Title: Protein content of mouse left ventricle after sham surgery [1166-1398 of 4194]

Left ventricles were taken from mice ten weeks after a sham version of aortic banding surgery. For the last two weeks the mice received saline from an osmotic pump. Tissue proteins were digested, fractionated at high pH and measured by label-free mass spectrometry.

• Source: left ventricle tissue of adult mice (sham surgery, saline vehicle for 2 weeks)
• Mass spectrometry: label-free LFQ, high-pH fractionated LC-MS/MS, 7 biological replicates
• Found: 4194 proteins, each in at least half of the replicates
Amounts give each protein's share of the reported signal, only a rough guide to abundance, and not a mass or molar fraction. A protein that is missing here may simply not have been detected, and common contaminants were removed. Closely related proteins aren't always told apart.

rank	symbol	share (ppm)
1166	Cyb5r3	57
1167	Dnajc11	57
1168	Mrpl40	57
1169	Fbxo40	57
1170	Q8VE95	57
1171	Pdpr	57
1172	Rap2c	57
1173	Gadd45gip1	57
1174	Huwe1	56
1175	Eif3c	56
1176	Mtpn	56
1177	Psmb5	56
1178	Mup17	56
1179	Gnb1	56
1180	Lmnb2	56
1181	Pank4	56
1182	Mars1	56
1183	Ciapin1	56
1184	Mcur1	56
1185	Rhoa	56
1186	Mat2a	56
1187	Mrpl39	56
1188	Bckdk	55
1189	Cdv3	55
1190	Slc25a22	55
1191	Ddah2	55
1192	Supv3l1	55
1193	Ppm1a	55
1194	S100a4	55
1195	Tmpo	55
1196	Cmc1	55
1197	Itga6	55
1198	Mtarc2	55
1199	Chmp4b	55
1200	Ctnnd1	55
1201	Hspa12b	54
1202	Aamdc	54
1203	Map7d1	54
1204	Bzw2	54
1205	Ldhd	54
1206	Dhrs1	54
1207	Sh3kbp1	54
1208	Iqgap1	54
1209	Mrps31	54
1210	Clic1	54
1211	S100a13	54
1212	Pitpna	54
1213	Arpc3	54
1214	Fgf1	53
1215	Farsa	53
1216	H2-K1	53
1217	Dhodh	53
1218	Cand1	53
1219	Psmd9	53
1220	Tjp1	53
1221	Ccdc51	53
1222	Coro1b	53
1223	Tollip	53
1224	Mrps9	53
1225	Eif4h	53
1226	Isca1	53
1227	Ubxn1	52
1228	Stom	52
1229	Col6a2	52
1230	Apeh	52
1231	Camk2g	52
1232	Apmap	52
1233	Cox20	52
1234	Blvra	52
1235	Eif3i	52
1236	Nudt2	52
1237	Mrps23	51
1238	Plcd1	51
1239	Dpp3	51
1240	Rhot2	51
1241	Khsrp	51
1242	Lnpep	51
1243	Eif3g	51
1244	Armc1	51
1245	Cul1	51
1246	Actr2	51
1247	Pak2	51
1248	Uqcc2	51
1249	Csde1	51
1250	Tigar	51
1251	Afm	51
1252	Sar1b	51
1253	Lman1	51
1254	Bloc1s5	51
1255	Adh1	51
1256	Sacm1l	50
1257	Ighg1	50
1258	Mrps22	50
1259	Romo1	50
1260	Ctnnb1	50
1261	Gps1	50
1262	S100a6	50
1263	Mrpl27	50
1264	Pam16	50
1265	Gfm2	50
1266	Arpc1b	50
1267	Bag2	50
1268	Pdp1	50
1269	Abracl	49
1270	Memo1	49
1271	Palld	49
1272	Nedd8	49
1273	Mrpl22	49
1274	Rab6a	49
1275	Stx12	49
1276	Ambp	49
1277	Mrpl2	49
1278	Abcb7	49
1279	Ddx19a	49
1280	Ap2a2	48
1281	Gpcpd1	48
1282	Tardbp	48
1283	Cfi	48
1284	Fubp1	48
1285	Scrn3	48
1286	Cacybp	48
1287	Msi2	48
1288	Mterf2	48
1289	Srprb	48
1290	Arhgdib	48
1291	Dctn3	48
1292	Gstm5	48
1293	Snx5	48
1294	Nploc4	48
1295	Chmp1a	47
1296	Hnrnph1	47
1297	Gmfb	47
1298	Isoc1	47
1299	Ankrd1	47
1300	Tom1l2	47
1301	Plaa	47
1302	Otud4	47
1303	Echdc2	47
1304	Hhatl	47
1305	Ppp2r2a	47
1306	Srsf1	47
1307	Sgca	47
1308	Srsf3	47
1309	Fdxr	47
1310	Npepl1	46
1311	Mrps5	46
1312	Mrps34	46
1313	Hspa1a/Hspa1b	46
1314	Nt5c	46
1315	Akr1e2	46
1316	Nhlrc2	46
1317	Map2k4	46
1318	Pcp4l1	46
1319	Prps1	46
1320	Akap12	46
1321	Csnk2a1	46
1322	Oplah	46
1323	Eif3b	46
1324	Mipep	46
1325	Mrps35	46
1326	Metap2	46
1327	Nt5c3b	45
1328	Eno2	45
1329	Vps29	45
1330	Txn2	45
1331	Dynlrb1	45
1332	Myl6	45
1333	Ndufb2	45
1334	Nit1	45
1335	Mapk1	45
1336	Hectd1	45
1337	Eif3j1/Eif3j2	45
1338	Trim28	45
1339	Grb2	45
1340	Vps13c	45
1341	Erp44	45
1342	Samhd1	45
1343	Pnp	45
1344	Afg2a	44
1345	Arpc5l	44
1346	Yars2	44
1347	Rps24	44
1348	Naa15	44
1349	Rras2	44
1350	Khdrbs1	44
1351	Ank1	44
1352	Nudt8	44
1353	Gls	44
1354	Vamp3	44
1355	Fscn1	44
1356	Mrps15	44
1357	Prpf19	44
1358	Thbs1	44
1359	Mavs	44
1360	Atp2b4	43
1361	Rcsd1	43
1362	Ncam1	43
1363	Atp2b1	43
1364	Hopx	43
1365	Lcp1	43
1366	Xpnpep1	43
1367	Ipo5	43
1368	Chchd4	43
1369	Eif4e	43
1370	Eif2a	43
1371	Sh3glb2	43
1372	Chordc1	43
1373	Acyp1	43
1374	Inppl1	42
1375	Atp6v1b2	42
1376	Gmps	42
1377	Cops5	42
1378	Prkaa2	42
1379	Hmbs	42
1380	Guk1	42
1381	Stoml2	42
1382	Ube2d3	42
1383	Prodh	42
1384	Coro1c	42
1385	Bag6	42
1386	C5	42
1387	Ctnna3	42
1388	Sgta	42
1389	Ubr4	42
1390	Rab11fip5	42
1391	Uggt1	42
1392	Rdh13	42
1393	Lin7c	41
1394	Srsf2	41
1395	Fetub	41
1396	Hnrnpf	41
1397	Psmb6	41
1398	Grb14	41